Title: Nuclear pore complex protein GP210 (OsJ_30371) in Oryza sativa

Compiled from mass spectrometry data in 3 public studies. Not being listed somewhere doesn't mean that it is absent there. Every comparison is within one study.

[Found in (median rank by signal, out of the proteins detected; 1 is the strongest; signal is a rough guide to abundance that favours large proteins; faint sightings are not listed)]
* cultured cells: rank 340 of 1900 (1 study)
* leaf: rank 2200 of 7700 (2 studies, 1600 to 2900)
* seed: rank 2100 of 6000 (1 study)